Homo sapiens PDHX, Pyruvate dehydrogenase protein X component, mitochondrial (entries 1 to 278 of 835)

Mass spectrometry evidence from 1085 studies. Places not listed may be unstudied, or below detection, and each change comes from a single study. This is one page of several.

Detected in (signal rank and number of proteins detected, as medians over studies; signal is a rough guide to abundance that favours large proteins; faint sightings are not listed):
  myocardium: rank 200 of 2800 (1 study)
  left ventricle: rank 270 of 5000 (5 studies, 140 to 370)
  soleus muscle: rank 290 of 4700 (2 studies, 250 to 340)
  left atrium: rank 320 of 5300 (1 study)
  left ventricle myocardium: rank 240 of 2700 (3 studies, 140 to 670)
  interventricular septum: rank 360 of 5400 (1 study)
  PEO1 cells: rank 400 of 6300 (1 study)
  right atrium: rank 370 of 5200 (2 studies, 330 to 410)
  heart left ventricle: rank 280 of 3100 (5 studies, 220 to 520)
  right ventricle myocardium: rank 290 of 2600 (1 study)
  left atrial appendage: rank 320 of 2200 (1 study)
  prefrontal cortex: rank 490 of 5000 (2 studies, 360 to 630)
  proximal tubular epithelial cells: rank 630 of 6400 (1 study)
  motor cortex: rank 440 of 3000 (1 study)
  induced hepatocytes: rank 620 of 5900 (1 study)
  premotor cortex: rank 500 of 3700 (1 study)
  sensorimotor cortex: rank 470 of 3200 (1 study)
  pericytes (Homo sapiens with Severe acute respiratory syndrome coronavirus 2): rank 700 of 6500 (1 study)
  OV231 cells: rank 750 of 7200 (1 study)
  skeletal muscle: rank 410 of 2100 (17 studies, middle half 330 to 610)
  HMy2.C1R cells: rank 790 of 7700 (1 study)
  prostate tumor orthograft (Homo sapiens with Mus musculus): rank 490 of 3000 (1 study)
  skeletal muscle fibers: rank 420 of 2200 (7 studies, 190 to 580)
  NCI-H929 cells: rank 850 of 8500 (1 study)
  heart: rank 480 of 2800 (5 studies, 300 to 590)
  right atrial appendage: rank 580 of 3900 (1 study)
  pericytes (Homo sapiens with Human immunodeficiency virus 1 with Severe acute respiratory syndrome coronavirus 2): rank 750 of 6500 (1 study)
  LNCaP AI cells: rank 790 of 6700 (1 study)
  temporal cortex: rank 680 of 4800 (2 studies, 610 to 750)
  Purkinje cells: rank 580 of 3400 (1 study)
  sperm: rank 580 of 3300 (8 studies, middle half 480 to 650)
  kidney tubulointerstitium: rank 820 of 6800 (1 study)
  NCI-H660 cells: rank 980 of 9500 (1 study)
  cerebral cortex: rank 750 of 5500 (5 studies, 560 to 1000)
  KM12 cells: rank 790 of 5500 (2 studies)
  Huh7 cells (Homo sapiens with MERS coronavirus): rank 890 of 6900 (1 study)
  CA1 region of hippocampus: rank 790 of 5300 (1 study)
  middle temporal gyrus: rank 620 of 3200 (1 study)
  entorhinal cortex: rank 760 of 4800 (1 study)
  iPSC-derived cardiomyocytes: rank 860 of 6000 (7 studies, 420 to 2800)
  dorsolateral prefrontal cortex: rank 600 of 2800 (1 study)
  differentiated neural progenitor cells: rank 880 of 5900 (1 study)
  astrocytes (Homo sapiens with Human immunodeficiency virus 1 with Severe acute respiratory syndrome coronavirus 2): rank 860 of 5600 (1 study)
  OV81.2 cells: rank 990 of 7200 (1 study)
  iPSC-derived cardioids: rank 800 of 4600 (1 study)
  astrocytes (Homo sapiens with Severe acute respiratory syndrome coronavirus 2): rank 890 of 5600 (1 study)
  occipital artery: rank 790 of 4200 (1 study)
  substantia nigra: rank 860 of 4800 (3 studies, 710 to 1600)
  hippocampal graft (Homo sapiens with Mus musculus): rank 1100 of 7600 (1 study)
  MEG-01 cells: rank 1100 of 7300 (2 studies, 940 to 1200)
  hippocampus: rank 800 of 4100 (4 studies, 390 to 990)
  kidney tubules: rank 880 of 5000 (1 study)
  LNCaP cells: rank 980 of 6100 (6 studies, 550 to 1300)
  K029A cells: rank 1000 of 6600 (1 study)
  testis: rank 960 of 5700 (1 study)
  pericytes: rank 1000 of 6500 (1 study)
  H460 cells: rank 880 of 4800 (2 studies, 730 to 1000)
  iPSC-derived cardiac cells: rank 1100 of 6800 (1 study)
  valve interstitial cells: rank 1100 of 7600 (1 study)
  A549-hACE2 cells: rank 1100 of 6700 (1 study)
  A549-hACE2 cells (Homo sapiens with Severe acute respiratory syndrome coronavirus 2): rank 1100 of 6700 (1 study)
  germinal vesicle oocytes: rank 1000 of 6000 (1 study)
  MD55A3 cells: rank 1200 of 7700 (1 study)
  skin tumor: rank 1100 of 6500 (1 study)
  cerebellum: rank 830 of 3700 (5 studies, 500 to 1500)
  type 1 skeletal muscle fibers: rank 590 of 1900 (1 study)
  type 2 skeletal muscle fibers: rank 610 of 1900 (1 study)
  RC-K8 cells: rank 1300 of 7800 (1 study)
  frontal cortex: rank 870 of 3700 (5 studies, 790 to 1200)
  SU.86.86 cells: rank 1300 of 7900 (1 study)
  2-cell embryo: rank 1100 of 6100 (1 study)
  TEX cells: rank 1200 of 6800 (1 study)
  Huh7 cells (Homo sapiens with SARS coronavirus): rank 1200 of 6500 (1 study)
  patient-derived glioblastoma cells: rank 970 of 4100 (1 study)
  N/TERT-1 keratinocytes: rank 1300 of 6900 (1 study)
  oocytes: rank 670 of 1900 (1 study)
  blood platelets: rank 1000 of 4100 (1 study)
  cerebellar cortex: rank 600 of 1500 (1 study)
  JJN-3 cells: rank 1400 of 8400 (1 study)
  VCaP cells: rank 1200 of 6300 (2 studies, 940 to 1500)
  Huh7 cells: rank 1300 of 7400 (9 studies, middle half 1200 to 2200)
  SW1463 cells: rank 1500 of 8600 (1 study)
  cardiac organoids: rank 1200 of 5200 (2 studies, 1100 to 1200)
  BT12 cells: rank 780 of 2400 (1 study)
  SW620 cells: rank 1300 of 6700 (4 studies, 1200 to 1500)
  293T cells (Homo sapiens with Severe acute respiratory syndrome coronavirus 2): rank 1400 of 7600 (1 study)
  MDA-MB-435 cells: rank 730 of 2000 (1 study)
  astrocytes: rank 1200 of 5600 (1 study)
  fibroblasts (Homo sapiens with Human betaherpesvirus 5): rank 1400 of 6900 (1 study)
  HepAD38 cells: rank 1100 of 4400 (1 study)
  parietal cortex: rank 1000 of 3700 (1 study)
  colon goblet cells: rank 1400 of 6800 (1 study)
  Caco-2 cells (Homo sapiens with Severe acute respiratory syndrome coronavirus 2): rank 1200 of 5100 (4 studies, 790 to 1700)
  ME-1 cells: rank 1300 of 5800 (1 study)
  cardiac microtissue: rank 980 of 3300 (1 study)
  MDA-MB-468 cells: rank 1300 of 5600 (5 studies, 860 to 1800)
  muscle-tendon tissue: rank 930 of 3000 (1 study)
  LS180 cells: rank 1800 of 11000 (1 study)
  cancer cell lines: rank 1400 of 6900 (2 studies, 960 to 1900)
  blastocyst: rank 1300 of 5800 (1 study)
  Panc-1 cells: rank 1300 of 5900 (7 studies, 1100 to 2200)
  breast tumor: rank 1200 of 4600 (3 studies, 890 to 1500)
  dentate gyrus: rank 1200 of 4900 (1 study)
  OCI-Ly1 cells: rank 1500 of 7900 (1 study)
  craniopharyngioma: rank 1000 of 3600 (1 study)
  iPSC-derived dopaminergic neurons: rank 1600 of 8800 (1 study)
  AMO-1 cells: rank 1100 of 3900 (2 studies)
  gastric cancer cell lines: rank 1500 of 7500 (1 study)
  RMG-1 cells: rank 890 of 2500 (1 study)
  OECM-1 cells: rank 1500 of 6700 (1 study)
  trophectoderm-like cells: rank 1700 of 8600 (1 study)
  bone marrow plasma cells: rank 1300 of 4900 (2 studies, 1000 to 1500)
  adipocytes: rank 1100 of 3700 (2 studies, 900 to 1300)
  nasal mucosa: rank 1100 of 4000 (1 study)
  temporal artery: rank 1200 of 4200 (1 study)
  HEK293 Flp-In cells: rank 1700 of 8400 (1 study)
  jejunal enterocytes: rank 1400 of 6200 (1 study)
  CD4+ T cells: rank 1600 of 7700 (1 study)
  occipital cortex: rank 1100 of 3800 (1 study)
  kidney: rank 1000 of 3200 (7 studies, 600 to 2700)
  Caco-2 cells: rank 1300 of 4900 (6 studies, 540 to 3100)
  osteosarcoma cells: rank 1600 of 7100 (1 study)
  HaCaT cells (Homo sapiens with Human alphaherpesvirus 1): rank 1400 of 5800 (1 study)
  differentiated neurons: rank 1100 of 3200 (1 study)
  NCI-H292 cells: rank 1500 of 6000 (1 study)
  TT cells: rank 1700 of 8100 (1 study)
  stem cell-derived cardiomyocyte aggregates: rank 1200 of 4000 (1 study)
  brainstem: rank 1200 of 4000 (1 study)
  cultured breast cell line: rank 1600 of 6900 (1 study)
  BLM cells: rank 1700 of 7700 (1 study)
  mobilized peripheral blood CD34+ cells: rank 1700 of 8300 (1 study)
  kidney cortex: rank 1300 of 4600 (2 studies, 920 to 1700)
  brain: rank 1300 of 4700 (5 studies, 1100 to 1900)
  neural progenitor cells: rank 1600 of 7300 (3 studies, 1500 to 2500)
  THP-1 macrophages (Homo sapiens with Vaccinia virus): rank 1600 of 7200 (1 study)
  pancreatic neuroendocrine neoplasm: rank 1600 of 7000 (1 study)
  tumor: rank 1500 of 6200 (1 study)
  HMC3 cells: rank 1800 of 8100 (2 studies, 1600 to 1900)
  HCT-15 cells: rank 1500 of 5900 (2 studies, 1500 to 1600)
  SEM cells: rank 1800 of 8100 (1 study)
  Flp-In T-REx 293 cells: rank 1800 of 8300 (1 study)
  LGG275 astrocytoma cells: rank 1400 of 5300 (1 study)
  thyroid: rank 900 of 2100 (2 studies, 850 to 960)
  U1 cells (Homo sapiens with Human immunodeficiency virus 1): rank 1600 of 6400 (1 study)
  leukemic stem/progenitor cells: rank 1800 of 7800 (1 study)
  AML cells: rank 1600 of 6000 (3 studies, 1500 to 2100)
  synovial membrane: rank 1700 of 7000 (1 study)
  MDA-MB-436 cells: rank 820 of 1600 (1 study)
  pancreatic cancer cells: rank 1600 of 6300 (3 studies, 790 to 2500)
  HepG2 cells: rank 1600 of 6000 (20 studies, middle half 1200 to 1900)
  brown adipocytes: rank 1100 of 3100 (1 study)
  PSN1 cells: rank 1900 of 8900 (1 study)
  MAST109 cells: rank 1900 of 8700 (1 study)
  liver spheroids: rank 1200 of 3700 (2 studies, 920 to 1600)
  iPSC-derived microglia: rank 1700 of 6500 (3 studies, 1300 to 1700)
  glioma stem cells: rank 1900 of 8500 (2 studies, 1800 to 2100)
  iPSC-derived neural cells: rank 1900 of 8300 (1 study)
  HaCaT cells: rank 1600 of 5800 (5 studies, 1400 to 2900)
  1BR3-hTERT cells: rank 1800 of 7400 (1 study)
  iPSC-derived retinal pigment epithelium: rank 1800 of 7600 (1 study)
  Calu-3 cells: rank 1800 of 7400 (2 studies, 920 to 2700)
  KM12C cells: rank 1700 of 6800 (1 study)
  microglia: rank 1800 of 7200 (1 study)
  CD34+ hematopoietic stem/progenitor cells: rank 1800 of 7000 (1 study)
  22Rv1 cells: rank 1500 of 5100 (8 studies, middle half 1400 to 1700)
  induced neurons: rank 1600 of 5900 (5 studies, 1200 to 2500)
  iPSC-derived neurons: rank 1700 of 6600 (5 studies, 1500 to 2200)
  MM6 cells: rank 1600 of 5900 (1 study)
  SNU-C5 cells (Homo sapiens with Escherichia coli): rank 2100 of 9100 (1 study)
  intestinal organoid monolayers (Homo sapiens with microbial community): rank 1700 of 6300 (1 study)
  HEK293T cells (Homo sapiens with Severe acute respiratory syndrome coronavirus 2): rank 1600 of 5200 (1 study)
  pancreatic duct-like organoids: rank 1600 of 5200 (2 studies, 1500 to 1600)
  Hep3B2.1-7 cells: rank 1800 of 6600 (1 study)
  MCF10A cells: rank 1600 of 5600 (9 studies, middle half 1300 to 1900)
  WM239A cells: rank 1800 of 7200 (1 study)
  GP2d cells: rank 1700 of 6200 (1 study)
  pancreatic islets: rank 1700 of 5800 (2 studies, 1300 to 2000)
  HEL92.1.7 cells: rank 1700 of 5800 (1 study)
  KG-1 cells: rank 1700 of 6000 (1 study)
  BT-20 cells: rank 1700 of 6000 (2 studies, 1600 to 1900)
  HAP1 cells: rank 1900 of 7100 (11 studies, middle half 1700 to 2000)
  B cells: rank 1500 of 4900 (2 studies, 1300 to 1800)
  C3A cells: rank 1300 of 3400 (1 study)
  medulla oblongata: rank 1200 of 2900 (1 study)
  iPSC-derived midbrain dopaminergic neurons: rank 1800 of 6800 (2 studies, 1400 to 2300)
  OVCAR-8 cells: rank 1800 of 6300 (2 studies, 1400 to 2100)
  temporal lobe: rank 1400 of 3800 (1 study)
  HT-29 cells: rank 2000 of 7500 (5 studies, 1700 to 3200)
  iPSC-derived endothelial cells: rank 1900 of 6700 (1 study)
  Ramos cells: rank 1700 of 5500 (4 studies, 1400 to 3100)
  Mono-Mac-6 cells: rank 1800 of 6000 (1 study)
  thoracic aorta: rank 1900 of 6800 (1 study)
  T47D cells: rank 1500 of 4300 (8 studies, middle half 1300 to 1600)
  KG-1a cells: rank 1800 of 6000 (1 study)
  SW1990 cells: rank 1900 of 7000 (1 study)
  NB1 cells: rank 2100 of 8300 (2 studies, 1400 to 2700)
  293T cells: rank 1700 of 5400 (2 studies, 1400 to 2000)
  SK-N-BE(2) cells: rank 1900 of 6600 (2 studies, 1800 to 1900)
  Mast97 cells: rank 2100 of 8700 (1 study)
  SNU-C5 cells: rank 2000 of 8000 (1 study)
  KYSE-270 cells: rank 2100 of 8300 (1 study)
  H1944 cells: rank 1200 of 2700 (1 study)
  H1299 cells: rank 2000 of 7300 (3 studies, 1700 to 2700)
  colon organoids: rank 1600 of 4800 (2 studies, 1400 to 1800)
  OE19 cells: rank 1300 of 3200 (1 study)
  cortical organoids: rank 1600 of 4900 (4 studies, 950 to 2000)
  ovarian clear cell carcinoma cells: rank 1800 of 6100 (1 study)
  pancreatic β-like cell spheroids: rank 1100 of 2400 (1 study)
  KCNR cells: rank 2200 of 8700 (1 study)
  low-grade serous ovarian carcinoma cell lines: rank 1700 of 5500 (1 study)
  intrahepatic cholangiocarcinoma cell lines: rank 1200 of 2700 (1 study)
  Huh7 cells (Homo sapiens with Severe acute respiratory syndrome coronavirus 2): rank 1800 of 5900 (2 studies, 1300 to 2300)
  MIA PaCa-2 cells: rank 1700 of 5200 (11 studies, middle half 1400 to 1900)
  imBMEP-A cells: rank 1400 of 3500 (1 study)
  OVCAR-3 cells: rank 2200 of 8700 (2 studies, 660 to 3700)
  BeWo b30 cells: rank 1500 of 4000 (1 study)
  prostate cancer cells: rank 2000 of 7100 (3 studies, 500 to 3300)
  PLB-985 cells: rank 1800 of 5900 (1 study)
  ERα-CALUX cells: rank 1600 of 4700 (1 study)
  iPSC-derived neuronal cells: rank 2100 of 7600 (1 study)
  MDA-MB-231 cells: rank 1700 of 4900 (29 studies, middle half 1500 to 2100)
  KM12SM cells: rank 1900 of 6700 (1 study)
  alveolar type 2 epithelial cells: rank 1200 of 2600 (1 study)
  MM.1S cells: rank 1800 of 5600 (8 studies, middle half 1500 to 1900)
  Hs 578T cells: rank 1800 of 5600 (2 studies, 1200 to 2400)
  CHME3 cells: rank 1500 of 3800 (1 study)
  OMM2.3 cells: rank 1400 of 3300 (1 study)
  bladder cancer cell lines: rank 1700 of 4900 (1 study)
  iPSC-derived macrophages: rank 1600 of 4500 (4 studies, 1200 to 2000)
  fibroblasts (Homo sapiens with human cytomegalovirus): rank 2000 of 6600 (1 study)
  MV4-11 cells: rank 2000 of 6700 (5 studies, 1600 to 3300)
  pluripotent stem cells: rank 1800 of 5600 (1 study)
  A549 cells (Homo sapiens with Influenza A virus): rank 2000 of 7100 (4 studies, 1600 to 3700)
  SaOS-2 cells: rank 2000 of 7000 (1 study)
  stem cell-derived islets: rank 1700 of 4700 (1 study)
  LP-1 cells: rank 2200 of 8100 (1 study)
  perirhinal cortex: rank 1700 of 4900 (1 study)
  VL-17A cells: rank 1900 of 6100 (1 study)
  OPM-2 cells: rank 2200 of 8100 (1 study)
  PC-3 cells: rank 2000 of 6600 (8 studies, middle half 1800 to 2100)
  SD-1 cells: rank 1900 of 5700 (1 study)
  cholangiocytes: rank 2100 of 7500 (1 study)
  Calu-3 cells (Homo sapiens with Severe acute respiratory syndrome coronavirus 2): rank 2100 of 7400 (4 studies, 1100 to 2800)
  MRC-5 cells (Homo sapiens with Simian adenovirus Y25 with Severe acute respiratory syndrome coronavirus 2): rank 1900 of 5900 (1 study)
  medulloblastoma: rank 2200 of 7700 (2 studies, 1300 to 3000)
  SW480 and SW620 cells: rank 1500 of 3700 (1 study)
  DAOY cells: rank 1900 of 5900 (2 studies, 1300 to 2500)
  SET-2 cells: rank 1900 of 5900 (1 study)
  hepatocyte-like cells: rank 1400 of 3300 (1 study)
  KBM-7 cells: rank 2200 of 7500 (1 study)
  A431 cells: rank 2200 of 7900 (3 studies, 2100 to 3600)
  MRC-5 cells: rank 1900 of 5900 (1 study)
  embryonic stem cells: rank 2100 of 7200 (5 studies, 1100 to 2300)
  SKM-1 cells: rank 1900 of 6000 (1 study)
  451Lu cells: rank 1600 of 4000 (1 study)
  WaGa cells (Homo sapiens with Merkel cell polyomavirus): rank 1600 of 4200 (1 study)
  HEK293 cells: rank 2000 of 6500 (40 studies, middle half 1700 to 2200)
  myospheres: rank 1200 of 2500 (1 study)
  K562 cells: rank 2000 of 6100 (21 studies, middle half 1600 to 2400)
  pheochromocytoma cells: rank 1500 of 3600 (1 study)
  H1792 cells: rank 1400 of 2900 (1 study)
  pleura: rank 1900 of 5500 (1 study)
  143B cells: rank 1700 of 4500 (1 study)
  HEK293A cells: rank 1700 of 4400 (1 study)
  colorectal cancer organoids: rank 2000 of 6200 (3 studies, 1900 to 2800)
  JeKo-1 cells: rank 1900 of 5500 (1 study)
  MOLM-13 cells: rank 1900 of 5800 (3 studies, 1600 to 3000)
  mammary epithelial and breast cancer cell lines: rank 1700 of 4300 (1 study)
  primary hepatocytes: rank 1900 of 5400 (2 studies, 1700 to 2000)
  OCI-AML2 cells: rank 1800 of 5200 (2 studies)
  placental villi: rank 1400 of 3200 (1 study)
  AsPC-1 cells: rank 1700 of 4600 (2 studies, 1500 to 2000)
  PeTa cells: rank 1500 of 3700 (1 study)
  induced pluripotent stem cells: rank 2200 of 7300 (15 studies, middle half 1800 to 2700)
  NCI-H1975 cells: rank 2300 of 7900 (1 study)
  Merkel cell carcinoma xenograft tumor (Homo sapiens with Mus musculus): rank 2600 of 11000 (1 study)
  HL-60 cells: rank 1900 of 5500 (4 studies, 1200 to 2600)
  lymphoma cell lines: rank 2400 of 9100 (1 study)